# Homo sapiens CCN4 (CCN family member 4) [O95388]

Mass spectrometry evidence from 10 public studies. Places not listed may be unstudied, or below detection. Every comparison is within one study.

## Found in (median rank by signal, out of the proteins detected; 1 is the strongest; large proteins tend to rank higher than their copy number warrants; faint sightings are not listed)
lentoid bodies | #2000 of 8700 (1 study)
urine | #1100 of 1700 (4 studies, 730 to 1300)
NCH82 cells | #1500 of 2600 (1 study)
iPSC-derived cardiomyocytes | #3100 of 6500 (1 study)

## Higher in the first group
human 1BR3-hTERT immortalized fibroblasts; 6 Gy irradiation (48 h) vs untreated, in PBRM1 knockout cells: 5.2-fold (n=2)

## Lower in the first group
human ASC/TERT1 adipose-derived mesenchymal stem cells carrying an empty vector; osteogenic induction for 14 days vs growth medium (day 0), mock control cells: 3.8-fold (n=3)
conditioned medium of human pancreatic stellate cells; crenolanib vs PDGFB: 1.5-fold (n=3)